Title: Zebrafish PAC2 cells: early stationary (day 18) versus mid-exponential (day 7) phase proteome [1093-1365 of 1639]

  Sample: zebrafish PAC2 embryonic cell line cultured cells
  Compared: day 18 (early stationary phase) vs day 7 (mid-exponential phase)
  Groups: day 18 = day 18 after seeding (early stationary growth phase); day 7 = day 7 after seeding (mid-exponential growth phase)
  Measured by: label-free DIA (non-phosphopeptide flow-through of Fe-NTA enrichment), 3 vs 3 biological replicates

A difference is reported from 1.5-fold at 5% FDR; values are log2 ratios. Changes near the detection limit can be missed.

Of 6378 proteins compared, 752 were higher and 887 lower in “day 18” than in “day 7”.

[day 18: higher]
  rbm14b, RNA-binding protein 14  +0.7, 3/3 agree
  sacs2, Sacsin  +0.7, 3/3 agree
  osbp, Oxysterol-binding protein  +0.7, 3/3 agree
  gsdmeb, Deafness, autosomal dominant 5  +0.7, 3/3 agree
  phldb2b, Pleckstrin homology-like domain family B member 1  +0.7, 3/3 agree
  A0A8M9PBH8  +0.7, 3/3 agree
  zgc:154046, Carnitine O-acetyltransferase  +0.7, 3/3 agree
  lyplal1, palmitoyl-protein hydrolase  +0.7, 3/3 agree
  mccc1, Methylcrotonoyl-CoA carboxylase subunit alpha, mitochondrial  +0.7, 3/3 agree
  ppm1f, Protein phosphatase 1F  +0.7, 3/3 agree
  slc35d1a, UDP-glucuronic acid/UDP-N-acetylgalactosamine dual transporter  +0.7, 3/3 agree
  vps8, Vacuolar protein sorting-associated protein 8 homolog  +0.7, 3/3 agree
  stard13a, StAR-related lipid transfer protein 13  +0.7, 3/3 agree
  A0A8M3BDW6  +0.7, 3/3 agree
  poll, DNA polymerase lambda  +0.7, 3/3 agree
  A0A8M3B6Y7  +0.7, 3/3 agree
  prkar2aa, cAMP-dependent protein kinase type II-alpha regulatory subunit  +0.7, 3/3 agree
  cltca, Clathrin heavy chain  +0.7, 3/3 agree
  cltb, Clathrin light chain  +0.7, 3/3 agree
  ergic3, Endoplasmic reticulum-Golgi intermediate compartment protein 3  +0.7, 3/3 agree
  p4ha2, procollagen-proline 4-dioxygenase  +0.7, 3/3 agree
  pawr, PRKC apoptosis WT1 regulator protein  +0.7, 3/3 agree
  c7a, Complement component C7  +0.7, 3/3 agree
  calub, Calumenin-B  +0.7, 3/3 agree
  sfxn3, Sidoreflexin  +0.7, 3/3 agree
  plxna2, Plexin-A2  +0.7, 3/3 agree
  tbc1d4, TBC1 domain family member 4  +0.7, 3/3 agree
  lrrc57, Leucine-rich repeat-containing protein 57  +0.7, 3/3 agree
  ptpn9a, Tyrosine-protein phosphatase non-receptor type 9  +0.7, 3/3 agree
  cast, Calpastatin  +0.7, 3/3 agree
  specc1, Cytospin-A  +0.7, 3/3 agree
  A0A8M9PQG3  +0.7, 3/3 agree
  akr1b1.2, aldose reductase  +0.7, 3/3 agree
  A0A8M2BFC8  +0.7, 3/3 agree
  kdm4aa, [histone H3]-trimethyl-L-lysine(9) demethylase  +0.7, 3/3 agree
  igf2bp3, Insulin-like growth factor 2 mRNA-binding protein 3  +0.7, 3/3 agree
  lmna, Lamin A  +0.7, 3/3 agree
  eif2ak2, non-specific serine/threonine protein kinase  +0.7, 3/3 agree
  hspg2, Basement membrane-specific heparan sulfate proteoglycan core protein isoform X2  +0.7, 3/3 agree
  rasa1b, Ras GTPase-activating protein 1  +0.7, 3/3 agree
  si:ch211-201o1.1, NACHT, LRR and PYD domains-containing protein 3  +0.7, 3/3 agree
  glulb, Glutamine synthetase  +0.7, 3/3 agree
  ldlra, Low density lipoprotein receptor a  +0.7, 3/3 agree
  rin3, Ras and Rab interactor 3  +0.7, 3/3 agree
  bcl9l, B-cell CLL/lymphoma 9-like protein isoform X2  +0.7, 3/3 agree
  ahr2, Aryl hydrocarbon receptor  +0.7, 3/3 agree
  trim107, E3 ubiquitin-protein ligase TRIM21  +0.7, 3/3 agree
  slc27a1a, Arachidonate--CoA ligase  +0.7, 3/3 agree
  plxnb1a, Plexin-B1  +0.7, 3/3 agree
  A0A8M9QAK0  +0.7, 3/3 agree
  mri1, Methylthioribose-1-phosphate isomerase  +0.7, 3/3 agree
  ugt5b2, UDP glucuronosyltransferase 5 family, polypeptide B2  +0.7, 3/3 agree
  kdelr3, ER lumen protein-retaining receptor 3  +0.7, 3/3 agree
  LOC564748, Leucine-rich repeat neuronal protein 4 isoform X1  +0.7, 3/3 agree
  cutc, Copper homeostasis protein cutC homolog  +0.7, 3/3 agree
  si:dkey-4e7.3, Uncharacterized protein isoform X1  +0.7, 3/3 agree
  cds2, Phosphatidate cytidylyltransferase  +0.7, 3/3 agree
  stat1a, Signal transducer and activator of transcription  +0.7, 3/3 agree
  diaph2, Protein diaphanous homolog 2  +0.7, 3/3 agree
  derl1, Derlin  +0.7, 3/3 agree
  tmx4, Zgc:112303  +0.7, 3/3 agree
  map2k1, Dual specificity mitogen-activated protein kinase kinase 1  +0.7, 3/3 agree
  jak1, Tyrosine-protein kinase JAK1  +0.7, 3/3 agree
  wu:fj29h11, Wu:fj29h11  +0.7, 3/3 agree
  vps18, Vacuolar protein sorting-associated protein 18 homolog  +0.7, 3/3 agree
  acadm, Medium-chain specific acyl-CoA dehydrogenase, mitochondrial  +0.7, 3/3 agree
  herc3, HECT and RLD domain-containing E3 ubiquitin protein ligase 3  +0.7, 3/3 agree
  sestd1, SEC14 domain and spectrin repeat-containing protein 1  +0.7, 3/3 agree
  plpp3, Phospholipid phosphatase 3  +0.7, 3/3 agree
  lactb2, Endoribonuclease LACTB2  +0.7, 3/3 agree
  crata, Carnitine O-acetyltransferase  +0.7, 3/3 agree
  tcirg1b, V-type proton ATPase subunit a  +0.7, 3/3 agree
  epha4a, receptor protein-tyrosine kinase  +0.7, 3/3 agree
  arsb, Arylsulfatase B  +0.7, 3/3 agree
  npr2, Guanylate cyclase  +0.7, 3/3 agree
  fdxr, NADPH:adrenodoxin oxidoreductase, mitochondrial  +0.7, 3/3 agree
  sel1l, Protein sel-1 homolog 1  +0.7, 3/3 agree
  lygl1, Lysozyme g  +0.7, 3/3 agree
  macroh2a1, Core histone macro-H2A  +0.7, 3/3 agree
  fkbp1ab, peptidylprolyl isomerase  +0.7, 3/3 agree
  ksr1b, non-specific serine/threonine protein kinase  +0.7, 3/3 agree
  si:dkey-51e6.1, 14 kDa phosphohistidine phosphatase  +0.7, 3/3 agree
  cdc42ep1a, Cdc42 effector protein 1  +0.7, 3/3 agree
  slc75a1, Major facilitator superfamily domain-containing protein 10  +0.7, 3/3 agree
  ptdss1, Phosphatidylserine synthase 1  +0.7, 3/3 agree
  ppp1r10, Serine/threonine-protein phosphatase 1 regulatory subunit 10  +0.7, 3/3 agree
  zbtb20, Zinc finger and BTB domain-containing protein 20  +0.7, 3/3 agree
  fus, RNA-binding protein FUS  +0.7, 3/3 agree
  snx17, Sorting nexin-17  +0.7, 3/3 agree
  cdh2, Cadherin-2  +0.7, 3/3 agree
  sybl1, Vesicle-associated membrane protein 7  +0.7, 3/3 agree
  CH211-31O18.3-001, Novel protein  +0.7, 3/3 agree
  fam20b, Glycosaminoglycan xylosylkinase  +0.7, 3/3 agree
  aco1, Cytoplasmic aconitate hydratase  +0.7, 3/3 agree
  anxa2a, Annexin  +0.7, 3/3 agree
  si:ch211-236p5.2, NACHT, LRR and PYD domains-containing protein 3  +0.7, 3/3 agree
  surf4, Surfeit locus protein 4  +0.7, 3/3 agree
  urod, Uroporphyrinogen decarboxylase  +0.7, 3/3 agree
  surf4l, Surfeit locus protein 4  +0.7, 3/3 agree
  tor4a, Torsin-4A  +0.7, 3/3 agree
  pofut2, GDP-fucose protein O-fucosyltransferase 2  +0.7, 3/3 agree
  A0A8M9PS55  +0.7, 3/3 agree
  bphl, Biphenyl hydrolase like  +0.7, 3/3 agree
  btr31, Bloodthirsty-related gene family, member 31  +0.7, 3/3 agree
  LOC108181187, Uncharacterized protein isoform X4  +0.7, 3/3 agree
  ece2b, endothelin-converting enzyme 1  +0.7, 3/3 agree
  rps6kb1a, Ribosomal protein S6 kinase  +0.7, 3/3 agree
  limd2, LIM domain-containing protein 2 isoform X1  +0.7, 3/3 agree
  pdia7, Protein disulfide-isomerase  +0.7, 3/3 agree
  LOC110438850, Poly [ADP-ribose] polymerase  +0.7, 3/3 agree
  qdpra, Dihydropteridine reductase  +0.7, 3/3 agree
  gba2, Non-lysosomal glucosylceramidase  +0.7, 3/3 agree
  tgfbrap1, Transforming growth factor-beta receptor-associated protein 1 homolog  +0.7, 3/3 agree
  yif1a, Protein YIF1A  +0.7, 3/3 agree
  rps6ka3a, Ribosomal protein S6 kinase  +0.7, 3/3 agree
  tbc1d25, TBC1 domain family member 25  +0.7, 3/3 agree
  pip4k2c, Phosphatidylinositol 5-phosphate 4-kinase type-2 gamma  +0.7, 3/3 agree
  casp9, Caspase-9  +0.7, 3/3 agree
  ly75, Lymphocyte antigen 75  +0.7, 3/3 agree
  echs1, Enoyl-CoA hydratase, mitochondrial  +0.7, 3/3 agree
  A0A8N7UQW5  +0.7, 3/3 agree
  il6st, Interleukin 6 cytokine family signal transduce  +0.7, 3/3 agree
  bckdk, Protein-serine/threonine kinase  +0.7, 3/3 agree
  tmx3b, protein disulfide-isomerase  +0.7, 3/3 agree
  sft2d3, Vesicle transport protein  +0.6, 2/2 agree
  rptor, Regulatory-associated protein of mTOR  +0.6, 3/3 agree
  si:ch211-11n16.2, Si:ch211-11n16.2  +0.6, 3/3 agree
  gdpd1, Glycerophosphodiester phosphodiesterase domain-containing 1  +0.6, 3/3 agree
  gstk1, Glutathione S-transferase kappa  +0.6, 3/3 agree
  arid4b, AT-rich interactive domain-containing protein 4B  +0.6, 3/3 agree
  pdia6, Protein disulfide-isomerase A6  +0.6, 3/3 agree
  A0A8M9Q6R5  +0.6, 3/3 agree
  lrrc8c, Leucine-rich repeat-containing 8 VRAC subunit C  +0.6, 3/3 agree
  si:ch211-204c21.1, Disabled homolog 2  +0.6, 3/3 agree
  ergic2, Endoplasmic reticulum-Golgi intermediate compartment protein 2  +0.6, 3/3 agree
  hsd17b8, (3R)-3-hydroxyacyl-CoA dehydrogenase  +0.6, 3/3 agree
  prr36a, Mucin-4  +0.6, 3/3 agree

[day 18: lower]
  xrcc1, DNA repair protein XRCC1  -0.8, 3/3 agree
  abi1b, Zgc:153534  -0.8, 3/3 agree
  mrpl21, Large ribosomal subunit protein bL21m  -0.8, 3/3 agree
  A0A8M9Q0W5  -0.8, 3/3 agree
  A0A8M6YTY8  -0.8, 3/3 agree
  trub2, Pseudouridylate synthase TRUB2, mitochondrial  -0.8, 3/3 agree
  A0A8M9PCW9  -0.8, 3/3 agree
  scarb2a, Lysosome membrane protein 2a  -0.8, 3/3 agree
  A0A8M9PIJ0  -0.8, 3/3 agree
  sdad1, Protein SDA1 homolog  -0.8, 3/3 agree
  pus10, tRNA pseudouridine synthase Pus10  -0.8, 3/3 agree
  rpp25l, Ribonuclease P protein subunit p25-like protein  -0.8, 3/3 agree
  cct8, T-complex protein 1 subunit theta  -0.8, 3/3 agree
  plxna1b, Plexin-A1  -0.8, 3/3 agree
  hgh1, Protein HGH1 homolog  -0.8, 3/3 agree
  mrpl44, Large ribosomal subunit protein mL44  -0.8, 3/3 agree
  mrpl20, Large ribosomal subunit protein bL20m  -0.8, 3/3 agree
  si:dkey-251i10.3, Uncharacterized protein isoform X1  -0.8, 3/3 agree
  kitlga, Kit ligand  -0.8, 3/3 agree
  ptcd3, Small ribosomal subunit protein mS39  -0.8, 3/3 agree
  dusp11, RNA/RNP complex-1-interacting phosphatase  -0.8, 3/3 agree
  reep3, Receptor expression-enhancing protein 3  -0.8, 3/3 agree
  nampt2, Nicotinamide phosphoribosyltransferase  -0.8, 3/3 agree
  pin4, Peptidyl-prolyl cis-trans isomerase NIMA-interacting 4  -0.8, 3/3 agree
  mtpap, Mitochondrial poly(A) polymerase  -0.8, 3/3 agree
  ankle2, Ankyrin repeat and LEM domain-containing protein 2  -0.8, 3/3 agree
  nudcd2, NudC domain-containing 2  -0.8, 3/3 agree
  A0A8M9Q3B3  -0.8, 3/3 agree
  A0A8M6YVB2  -0.8, 3/3 agree
  ddx47, Probable ATP-dependent RNA helicase DDX47  -0.8, 3/3 agree
  pdcd11, Protein RRP5 homolog  -0.8, 3/3 agree
  ube2z, Ubiquitin-conjugating enzyme E2 Z  -0.8, 3/3 agree
  wdr36, WD repeat domain 36  -0.8, 3/3 agree
  nle1, Notchless protein homolog 1  -0.8, 3/3 agree
  bop1, Ribosome biogenesis protein bop1  -0.8, 3/3 agree
  ddx3xb, RNA helicase  -0.8, 3/3 agree
  mrpl39, Large ribosomal subunit protein mL39  -0.8, 3/3 agree
  tbl3, Transducin beta-like protein 3  -0.8, 3/3 agree
  ctps1a, CTP synthase  -0.8, 3/3 agree
  syncripl, Synaptotagmin binding, cytoplasmic RNA interacting protein, like isoform X3  -0.8, 3/3 agree
  ireb2, Iron-responsive element-binding protein 2  -0.8, 3/3 agree
  chkb, Ethanolamine kinase  -0.8, 3/3 agree
  pcm1, Pericentriolar material 1 protein  -0.8, 3/3 agree
  timm23, Mitochondrial import inner membrane translocase subunit Tim23  -0.8, 3/3 agree
  gnl3l, FLJ10613-like  -0.8, 3/3 agree
  mrps5, Small ribosomal subunit protein uS5m  -0.8, 3/3 agree
  nexn, Nexilin  -0.8, 3/3 agree
  bzw1a, eIF5-mimic protein 2-A  -0.8, 3/3 agree
  prr36b, Uncharacterized protein prr36b  -0.8, 3/3 agree
  prkg1a, cGMP-dependent protein kinase  -0.8, 3/3 agree
  paxx, PAXX non-homologous end joining factor  -0.8, 3/3 agree
  unc45a, Protein unc-45 homolog A  -0.8, 3/3 agree
  eif6, Eukaryotic translation initiation factor 6  -0.8, 3/3 agree
  hltf, Helicase-like transcription factor  -0.8, 3/3 agree
  mrpl9, Large ribosomal subunit protein bL9m  -0.8, 3/3 agree
  caprin1a, Caprin-1a isoform X2  -0.8, 3/3 agree
  trap1, Heat shock protein 75 kDa, mitochondrial  -0.8, 3/3 agree
  fam234b, Family with sequence similarity 234 member B  -0.8, 3/3 agree
  ehhadh, Peroxisomal bifunctional enzyme  -0.8, 3/3 agree
  ndufb10, NADH dehydrogenase [ubiquinone] 1 beta subcomplex subunit 10  -0.8, 3/3 agree
  arih2, RBR-type E3 ubiquitin transferase  -0.8, 3/3 agree
  nsa2, Ribosome biogenesis protein NSA2 homolog  -0.8, 3/3 agree
  rpf1, Ribosome production factor 1  -0.8, 3/3 agree
  cse1l, Exportin-2  -0.8, 3/3 agree
  ube2q2, E2 ubiquitin-conjugating enzyme  -0.8, 3/3 agree
  wdr75, WD repeat-containing protein 75  -0.8, 3/3 agree
  heatr3, HEAT repeat-containing 3  -0.8, 3/3 agree
  sugt1, Protein SGT1 homolog  -0.8, 3/3 agree
  rimklb, Beta-citrylglutamate synthase B  -0.8, 3/3 agree
  kpna6, Importin subunit alpha  -0.8, 3/3 agree
  fkbp8, peptidylprolyl isomerase  -0.8, 3/3 agree
  rab18a, small monomeric GTPase  -0.8, 3/3 agree
  mrpl15, Large ribosomal subunit protein uL15m  -0.8, 3/3 agree
  cyc, Cytochrome c  -0.8, 3/3 agree
  dph1, 2-(3-amino-3-carboxypropyl)histidine synthase subunit 1  -0.8, 3/3 agree
  serpine1, Plasminogen activator inhibitor 1  -0.8, 3/3 agree
  srpk1b, non-specific serine/threonine protein kinase  -0.8, 3/3 agree
  itchb, E3 ubiquitin-protein ligase  -0.8, 3/3 agree
  hspa14, Heat shock 70 kDa protein 14  -0.8, 3/3 agree
  pomp, Proteasome maturation protein  -0.8, 3/3 agree
  serpine2, Glia-derived nexin precursor  -0.8, 3/3 agree
  nudt14, Uridine diphosphate glucose pyrophosphatase NUDT14  -0.8, 3/3 agree
  srpra, SRP receptor subunit alpha  -0.8, 3/3 agree
  A0A8M9PJZ0  -0.8, 3/3 agree
  clns1a, Methylosome subunit pICln  -0.8, 3/3 agree
  exd2, Exonuclease 3'-5' domain-containing protein 2  -0.8, 3/3 agree
  wdr55, WD repeat-containing protein 55  -0.8, 3/3 agree
  slc25a28, Mitoferrin-2  -0.8, 3/3 agree
  kif23, Kinesin-like protein  -0.8, 3/3 agree
  rtn4b, Reticulon  -0.8, 3/3 agree
  ipo7, Importin-7  -0.8, 3/3 agree
  si:ch73-22o12.1, Nectin cell adhesion molecule 3  -0.8, 3/3 agree
  nol6, Nucleolar protein 6  -0.8, 3/3 agree
  aspg, asparaginase  -0.8, 3/3 agree
  pptc7b, Protein phosphatase  -0.8, 2/2 agree
  taok3a, Serine/threonine-protein kinase TAO3  -0.8, 3/3 agree
  mphosph6, M-phase phosphoprotein 6  -0.8, 3/3 agree
  wdr3, WD repeat-containing protein 3  -0.8, 3/3 agree
  ube2d2, E2 ubiquitin-conjugating enzyme  -0.8, 3/3 agree
  polr2eb, DNA-directed RNA polymerases I, II, and III subunit RPABC1  -0.8, 3/3 agree
  irf2bp2b, Interferon regulatory factor 2-binding protein 2-B  -0.8, 3/3 agree
  mterf3, Transcription termination factor 3, mitochondrial  -0.8, 3/3 agree
  sulf1, Extracellular sulfatase Sulf-1 isoform X1  -0.8, 3/3 agree
  esf1, ESF1 homolog  -0.8, 3/3 agree
  ngdn, Neuroguidin  -0.8, 3/3 agree
  lpcat1, Lysophosphatidylcholine acyltransferase 1  -0.8, 3/3 agree
  A0A8M9PNQ1  -0.8, 2/2 agree
  cspg5a, Chondroitin sulfate proteoglycan 5 isoform X8  -0.8, 3/3 agree
  slc19a1, Reduced folate transporter  -0.7, 3/3 agree
  ccdc43, Coiled-coil domain-containing protein 43  -0.7, 3/3 agree
  ruvbl2, RuvB-like 2  -0.7, 3/3 agree
  acot8, Acyl-coenzyme A thioesterase 8  -0.7, 3/3 agree
  thop1, Thimet oligopeptidase  -0.7, 3/3 agree
  utp15, U3 small nucleolar RNA-associated protein 15 homolog  -0.7, 3/3 agree
  pank1b, pantothenate kinase  -0.7, 3/3 agree
  dek, Protein DEK  -0.7, 3/3 agree
  ddx28, ATP-dependent RNA helicase  -0.7, 3/3 agree
  lpla, Lipoprotein lipase  -0.7, 3/3 agree
  atad1a, Outer mitochondrial transmembrane helix translocase  -0.7, 3/3 agree
  ruvbl1, RuvB-like 1  -0.7, 3/3 agree
  A0A8M6Z1M3  -0.7, 3/3 agree
  dhcr7, 7-dehydrocholesterol reductase  -0.7, 3/3 agree
  exosc10, Exosome complex component 10  -0.7, 3/3 agree
  ubap2b, Ubiquitin-associated protein 2b isoform X1  -0.7, 3/3 agree
  dap3, Small ribosomal subunit protein mS29  -0.7, 3/3 agree
  rrp8, Ribosomal RNA-processing protein 8  -0.7, 3/3 agree
  mrpl27, Large ribosomal subunit protein bL27m  -0.7, 3/3 agree
  gemin2, Gem-associated protein 2  -0.7, 3/3 agree
  grwd1, Glutamate-rich WD repeat-containing protein 1  -0.7, 3/3 agree
  junba, JunB proto-oncogene, AP-1 transcription factor subunit a isoform X1  -0.7, 3/3 agree
  casp21, Caspase 21  -0.7, 3/3 agree
  wdr46, WD repeat-containing protein 46  -0.7, 3/3 agree
  riox1, Ribosomal oxygenase 1  -0.7, 3/3 agree
  ppp1r13ba, Protein phosphatase 1, regulatory subunit 13Ba isoform X1  -0.7, 3/3 agree
  vmp1, Vacuole membrane protein 1  -0.7, 3/3 agree
  arpp19a, cAMP-regulated phosphoprotein 19a  -0.7, 3/3 agree